# RPL9 Large ribosomal subunit protein uL6, Homo sapiens [P32969] (entries 1 to 249 of 1245)

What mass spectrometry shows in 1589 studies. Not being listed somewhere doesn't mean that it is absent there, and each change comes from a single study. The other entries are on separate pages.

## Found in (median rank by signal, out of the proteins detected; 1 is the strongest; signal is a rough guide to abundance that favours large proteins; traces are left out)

* VL-17A cells; no. 49 of 6100 (1 study)
* cultured breast cell line; no. 70 of 6900 (1 study)
* TIG-3 cells; no. 70 of 6700 (1 study)
* blastocyst; no. 72 of 5800 (1 study)
* Flp-In 293 cells; no. 85 of 7700 (1 study)
* KM12C cells; no. 82 of 6800 (1 study)
* OMM2.5 cells; no. 62 of 3400 (1 study)
* KM12SM cells; no. 100 of 6700 (1 study)
* SW1463 cells; no. 140 of 8600 (1 study)
* lymphoma cell lines; no. 140 of 9100 (1 study)
* ChiPS4 cells; no. 97 of 3900 (1 study)
* BEAS-2B cells; no. 110 of 5100 (2 studies)
* MD55A3 cells; no. 140 of 7700 (1 study)
* bone marrow mesenchymal progenitor cells; no. 97 of 3500 (1 study)
* SEM cells; no. 160 of 8100 (1 study)
* A375R cells; no. 130 of 5600 (1 study)
* T-REx-293 cells; no. 150 of 7100 (2 studies, 44 to 260)
* telencephalic organoids; no. 140 of 5900 (1 study)
* prostate cancer organoids; no. 160 of 7100 (1 study)
* SK-N-BE(2)-C cells; no. 130 of 4700 (1 study)
* EGI-1 cells; no. 150 of 5800 (1 study)
* SK-MEL-239 cells; no. 140 of 4700 (1 study)
* Merkel cell carcinoma xenograft tumor (Homo sapiens with Mus musculus); no. 210 of 11000 (1 study)
* ES-2 cells; no. 140 of 4800 (1 study)
* stem cell-derived cerebral organoids; no. 160 of 5600 (1 study)
* aortic smooth muscle cells; no. 150 of 5300 (1 study)
* kidney endothelial cells; no. 200 of 8500 (1 study)
* LNCaP AI cells; no. 180 of 6700 (1 study)
* neural stem cells; no. 200 of 8400 (2 studies, 180 to 220)
* brain endothelial cells; no. 200 of 8500 (1 study)
* NCI-H1650 cells; no. 130 of 3300 (1 study)
* iPSC-derived cardiomyocyte differentiation culture; no. 150 of 4400 (1 study)
* QBI-293 cells; no. 190 of 7000 (1 study)
* MDA-MB-415 cells; no. 140 of 4000 (1 study)
* SCaBER cells; no. 160 of 5400 (1 study)
* BLM cells; no. 200 of 7700 (1 study)
* SK-MEL-147 cells; no. 200 of 8000 (1 study)
* A673 cells; no. 180 of 5900 (2 studies, 120 to 230)
* HT-29 cells; no. 200 of 7100 (6 studies, 29 to 2900)
* hESC-derived organoids; no. 200 of 7200 (1 study)
* limbal epithelial stem cells; no. 150 of 4100 (1 study)
* Flp-In T-REx 293 cells; no. 210 of 8300 (1 study)
* OV81.2 cells; no. 200 of 7200 (1 study)
* A375 cells; no. 180 of 5600 (16 studies, middle half 140 to 260)
* D283 Med cells; no. 230 of 9600 (1 study)
* olfactory neuroepithelial cells; no. 130 of 2900 (1 study)
* bile duct; no. 160 of 4600 (1 study)
* blood outgrowth endothelial cells; no. 220 of 8300 (1 study)
* MNT-1 cells; no. 190 of 5800 (2 studies, 120 to 250)
* lung endothelial cells; no. 230 of 8500 (1 study)
* liver endothelial cells; no. 230 of 8400 (1 study)
* RC-K8 cells; no. 220 of 7800 (1 study)
* IGROV1 cells; no. 180 of 5200 (1 study)
* MFM223 and MDA-MB-231 cells; no. 210 of 6900 (1 study)
* LP-1 cells; no. 230 of 8100 (1 study)
* iPSC-derived endothelial cells; no. 210 of 6700 (1 study)
* MelJuSo cells; no. 190 of 5000 (2 studies, 120 to 260)
* Ramos cells; no. 180 of 4500 (5 studies, 59 to 470)
* SCC61 cells; no. 150 of 3300 (1 study)
* cardiac endothelial cells; no. 240 of 8400 (1 study)
* AC16 cells; no. 210 of 6500 (2 studies, 210 to 220)
* RD cells; no. 240 of 7700 (2 studies, 190 to 280)
* lung microvascular endothelial cells; no. 180 of 4600 (1 study)
* SaOS-2 cells; no. 200 of 5400 (2 studies, 67 to 330)
* AMO-1 cells; no. 170 of 3900 (2 studies, 85 to 260)
* amniotic fluid cells; no. 140 of 2700 (1 study)
* pluripotent stem cells; no. 210 of 5600 (1 study)
* THP-1 cells (Homo sapiens with Semliki Forest virus); no. 190 of 4900 (1 study)
* IMR-90 cells; no. 260 of 8500 (1 study)
* SW480 cells; no. 230 of 6700 (8 studies, middle half 210 to 360)
* JSQ-3 cells; no. 160 of 3300 (1 study)
* hematopoietic stem cells; no. 170 of 3500 (1 study)
* intestine; no. 140 of 2600 (1 study)
* iPSC-derived cardiac cells; no. 240 of 6800 (1 study)
* HUVEC; no. 220 of 6000 (7 studies, 160 to 470)
* OPM-2 cells; no. 260 of 8100 (1 study)
* HCC1937 cells; no. 180 of 4100 (1 study)
* rectal cancer; no. 180 of 4000 (1 study)
* A2780 cells; no. 230 of 6100 (4 studies, 160 to 280)
* RPE1 cells; no. 160 of 3000 (6 studies, 59 to 260)
* OVCAR-3 cells; no. 250 of 7300 (3 studies, 210 to 320)
* adipose-derived stem cells; no. 160 of 3100 (1 study)
* metastatic pancreatic ductal adenocarcinoma tumor; no. 250 of 7000 (1 study)
* SW620 cells; no. 210 of 5000 (6 studies, 89 to 410)
* A431/CCKBR cells; no. 180 of 3500 (1 study)
* AC16 cells (Homo sapiens with Severe acute respiratory syndrome coronavirus 2); no. 200 of 4400 (1 study)
* enteroids; no. 240 of 6300 (1 study)
* HEK293A cells; no. 200 of 4400 (1 study)
* epidermis of skin equivalent; no. 190 of 3700 (1 study)
* cultured cancer cells; no. 280 of 8300 (1 study)
* SK-N-SH cells (Homo sapiens with Severe acute respiratory syndrome coronavirus 2); no. 210 of 4600 (1 study)
* teratoma; no. 180 of 3400 (1 study)
* WM-266-4 cells; no. 160 of 2500 (1 study)
* double-positive cells; no. 240 of 5800 (1 study)
* EA.hy926 cells; no. 280 of 7900 (2 studies, 260 to 300)
* fibroblasts (Homo sapiens with human cytomegalovirus); no. 260 of 6600 (1 study)
* OV231 cells; no. 270 of 7200 (1 study)
* JHOC-5 cells; no. 270 of 6900 (2 studies, 220 to 310)
* AGS cells; no. 230 of 5300 (3 studies, 220 to 300)
* HPNE cells; no. 230 of 4900 (1 study)
* LPS141 cells; no. 270 of 6600 (1 study)
* K562 cells; no. 250 of 5900 (24 studies, middle half 190 to 380)
* prostate cancer cells; no. 280 of 7100 (3 studies, 230 to 760)
* Huh7 xenograft tumor (Homo sapiens with Mus musculus); no. 220 of 4400 (1 study)
* HMC3 cells; no. 300 of 8100 (2 studies, 260 to 340)
* HMEC-1 cells; no. 190 of 3300 (1 study)
* imBMEP-A cells; no. 200 of 3500 (1 study)
* NIH:OVCAR-3 cells; no. 240 of 4900 (1 study)
* gastric cancer cell lines; no. 290 of 7500 (1 study)
* SNU-423 cells; no. 280 of 6600 (1 study)
* WM239A cells; no. 290 of 7200 (1 study)
* AML blasts; no. 260 of 5800 (2 studies, 87 to 440)
* HAP1 cells; no. 290 of 7000 (12 studies, middle half 140 to 350)
* SUM159PT cells; no. 260 of 5600 (6 studies, 90 to 1200)
* MOLM-13 cells; no. 240 of 4800 (4 studies, 160 to 400)
* CD8+ T cell clones; no. 190 of 2800 (1 study)
* 293T cells; no. 260 of 5400 (2 studies, 200 to 310)
* MOLT-16 cells; no. 200 of 3400 (1 study)
* KM12L4a cells; no. 260 of 5600 (1 study)
* LS180 cells; no. 370 of 11000 (1 study)
* H1299 cells; no. 300 of 7300 (3 studies, 130 to 2100)
* CD8+ CAR-T cells; no. 280 of 6400 (1 study)
* glioma stem cells; no. 300 of 7000 (3 studies, 250 to 310)
* NCI-H660 cells; no. 340 of 9500 (1 study)
* A431 cells; no. 280 of 6200 (4 studies, 260 to 310)
* HGEK-16 gingival keratinocytes (Homo sapiens with Aggregatibacter actinomycetemcomitans); no. 200 of 3300 (1 study)
* JeKo-1 cells; no. 260 of 5500 (1 study)
* PSN1 cells; no. 340 of 8900 (1 study)
* trophectoderm-like cells; no. 330 of 8600 (1 study)
* osteoblasts; no. 300 of 7100 (1 study)
* SK-MEL-2 cells; no. 290 of 6600 (1 study)
* HT-1080 cells; no. 260 of 5000 (5 studies, 80 to 300)
* Huh7 cells (Homo sapiens with MERS coronavirus); no. 300 of 6900 (1 study)
* KM12 cells; no. 270 of 5500 (2 studies, 230 to 310)
* HGEK-16 gingival keratinocytes; no. 200 of 3100 (1 study)
* 293T cells (Homo sapiens with Severe acute respiratory syndrome coronavirus 2); no. 320 of 7600 (1 study)
* jejunal enteroids; no. 300 of 6700 (1 study)
* NB1 cells; no. 340 of 8300 (2 studies, 130 to 540)
* myotubes; no. 180 of 2500 (3 studies, 170 to 750)
* DAOY cells; no. 280 of 5900 (2 studies, 230 to 340)
* neurons; no. 280 of 5800 (1 study)
* skin organoid epidermis; no. 310 of 7100 (1 study)
* esophageal epithelium; no. 190 of 2500 (1 study)
* HBEC3-KT cells; no. 260 of 4600 (1 study)
* naive T cells; no. 280 of 5400 (1 study)
* hepatic progenitor cells; no. 220 of 3400 (1 study)
* pancreas; no. 230 of 3600 (6 studies, 170 to 410)
* articular chondrocytes; no. 240 of 4000 (2 studies, 230 to 240)
* mesangial cells; no. 310 of 6800 (1 study)
* KBM-7 cells; no. 330 of 7500 (1 study)
* fibroblasts (Homo sapiens with Human betaherpesvirus 5); no. 310 of 6900 (1 study)
* Huh-7 Lunet cells; no. 200 of 2700 (1 study)
* KURAMOCHI cells; no. 270 of 5100 (1 study)
* SCC-25 cells; no. 220 of 3300 (1 study)
* KCNR cells; no. 360 of 8700 (1 study)
* MV4-11 cells; no. 300 of 6300 (6 studies, 120 to 540)
* umbilical vein endothelial cells; no. 250 of 4100 (6 studies, 110 to 670)
* MEG-01 cells; no. 330 of 7300 (2 studies, 240 to 420)
* OCI-AML3 cells; no. 250 of 4300 (3 studies, 64 to 450)
* OVSAHO cells; no. 270 of 5000 (1 study)
* bone marrow-derived mesenchymal stromal cells; no. 99 of 650 (1 study)
* gingiva; no. 150 of 1400 (1 study)
* iPSC-derived neurons; no. 320 of 6800 (6 studies, 150 to 510)
* HFE145 cells; no. 190 of 2400 (1 study)
* MKN cells; no. 190 of 2200 (1 study)
* HK-2 cells (Homo sapiens with Severe acute respiratory syndrome coronavirus 2); no. 260 of 4300 (1 study)
* HEK293 Flp-In cells; no. 370 of 8400 (1 study)
* giant cell tumor of bone cells; no. 340 of 7000 (1 study)
* OVCAR-8 cells; no. 310 of 6000 (3 studies, 210 to 510)
* mesenchymal stem cells; no. 280 of 4800 (4 studies, 80 to 790)
* exocrine pancreas; no. 300 of 5800 (2 studies, 230 to 380)
* SK-HEP-1 cells; no. 240 of 3600 (1 study)
* HL-60 cells; no. 270 of 4600 (6 studies, 190 to 350)
* A549 cells (Homo sapiens with Severe acute respiratory syndrome coronavirus 2); no. 260 of 4100 (4 studies, 200 to 280)
* liver sinusoidal endothelial cells; no. 330 of 6800 (1 study)
* induced pluripotent stem cells; no. 340 of 7000 (20 studies, middle half 210 to 460)
* low-grade serous ovarian carcinoma cell lines; no. 300 of 5500 (1 study)
* ACHN cells; no. 240 of 3400 (1 study)
* hTERT RPE-1 cells; no. 340 of 7100 (3 studies, 230 to 490)
* memory T cells; no. 300 of 5500 (1 study)
* intestinal epithelial cell monolayers; no. 300 of 5500 (1 study)
* HFF-1 cells; no. 280 of 4700 (4 studies, 140 to 420)
* DLD-1 cells; no. 250 of 3800 (9 studies, middle half 210 to 320)
* SK-N-SH cells (Homo sapiens with West Nile virus); no. 230 of 3200 (1 study)
* NCI-H2030 cells; no. 310 of 5600 (2 studies, 300 to 320)
* Hep3B2.1-7 cells; no. 340 of 6600 (1 study)
* HGEK-16 gingival keratinocytes (Homo sapiens with Aggregatibacter aphrophilus); no. 240 of 3300 (1 study)
* HEK293 cells; no. 300 of 5400 (53 studies, middle half 220 to 370)
* cardiac fibroblasts; no. 230 of 3200 (2 studies, 230 to 240)
* HCT116 cells; no. 280 of 4700 (32 studies, middle half 220 to 430)
* Huh7 cells (Homo sapiens with Severe acute respiratory syndrome coronavirus 2); no. 320 of 5900 (2 studies, 270 to 370)
* DU145 cells; no. 330 of 6200 (2 studies, 170 to 480)
* Jurkat cells; no. 290 of 5000 (20 studies, middle half 230 to 480)
* A549 cells; no. 330 of 6200 (32 studies, middle half 250 to 670)
* organotypic epidermis; no. 340 of 6700 (1 study)
* Mast97 cells; no. 390 of 8700 (1 study)
* lung adenocarcinoma cells; no. 320 of 5600 (3 studies, 290 to 860)
* SD-1 cells; no. 320 of 5700 (1 study)
* HaCaT cells (Homo sapiens with Human alphaherpesvirus 1); no. 320 of 5800 (1 study)
* OCI-AML5 cells; no. 320 of 5900 (1 study)
* SK-N-BE(2) cells (Homo sapiens with Human alphaherpesvirus 3); no. 320 of 5600 (1 study)
* skin tumor; no. 250 of 3500 (2 studies, 200 to 300)
* WPMY-1 cells; no. 240 of 3100 (1 study)
* Panc-1 cells; no. 310 of 5300 (9 studies, middle half 230 to 340)
* HD-MB03 cells; no. 280 of 4300 (2 studies, 260 to 300)
* H4 neuroglioma cells; no. 250 of 3500 (1 study)
* A549 cells (Homo sapiens with Influenza B virus); no. 310 of 5300 (1 study)
* NT2-D1 cells; no. 300 of 4800 (1 study)
* cytotrophoblast progenitor cells; no. 230 of 2900 (1 study)
* patient-derived tumoroids; no. 350 of 6600 (1 study)
* cerebral organoids; no. 320 of 5400 (9 studies, middle half 290 to 530)
* HSC-6 cells; no. 240 of 3200 (1 study)
* MAST109 cells; no. 400 of 8700 (1 study)
* SQ20B cells; no. 250 of 3200 (1 study)
* SK-N-SH cells (Homo sapiens with Japanese encephalitis virus); no. 240 of 3200 (1 study)
* iPSC-derived midbrain progenitor cells; no. 350 of 6700 (1 study)
* Calu-3 cells (Homo sapiens with Severe acute respiratory syndrome coronavirus 2); no. 370 of 7400 (4 studies, 100 to 1100)
* CD34+ bone marrow cells; no. 280 of 4100 (1 study)
* HEK293T cells; no. 300 of 4900 (49 studies, middle half 200 to 470)
* intermediate monocytes; no. 280 of 4100 (1 study)
* T24 cells; no. 290 of 4400 (4 studies, 220 to 430)
* SeAx cells; no. 260 of 3500 (1 study)
* mobilized peripheral blood CD34+ cells; no. 400 of 8300 (1 study)
* NCI-H1975 cells; no. 320 of 5500 (2 studies, 250 to 400)
* HepG2 cells; no. 340 of 5800 (21 studies, middle half 210 to 460)
* SK-MEL-28 cells; no. 370 of 7000 (2 studies, 300 to 440)
* CCRF-CEM cells; no. 270 of 3600 (1 study)
* BT40 cells; no. 300 of 4600 (1 study)
* dentate gyrus; no. 310 of 4900 (1 study)
* BJ-5ta cells; no. 360 of 6400 (1 study)
* ventricular zone; no. 230 of 2600 (1 study)
* MDA-MB-468 cells; no. 330 of 5600 (5 studies, 240 to 650)
* transplanted colon organoids; no. 310 of 4700 (1 study)
* CD34+ hematopoietic stem/progenitor cells; no. 370 of 7000 (1 study)
* 1321N1 cells; no. 470 of 11000 (1 study)
* neural progenitor cells; no. 340 of 5700 (5 studies, 170 to 770)
* Huh1 cells; no. 350 of 5900 (2 studies, 200 to 490)
* HCC827 cells; no. 300 of 4500 (2 studies, 210 to 400)
* 22Rv1 cells; no. 320 of 5100 (9 studies, middle half 280 to 470)
* aortic endothelial cells; no. 360 of 6100 (2 studies, 240 to 470)
* HFF-1 cells (Homo sapiens with Human betaherpesvirus 5); no. 320 of 5100 (1 study)
* NCH82 cells; no. 230 of 2600 (1 study)
* MIA PaCa-2 cells; no. 330 of 5100 (13 studies, middle half 260 to 450)
* RKO cells; no. 330 of 5200 (9 studies, middle half 230 to 360)
* fibroblasts; no. 350 of 5700 (6 studies, 160 to 1000)
* cancer cell lines; no. 380 of 6900 (2 studies, 280 to 490)
* U251 cells; no. 340 of 5400 (3 studies, 290 to 1100)
* dermal fibroblasts; no. 340 of 5300 (10 studies, middle half 270 to 430)
* CuFi-5 cells; no. 280 of 3700 (1 study)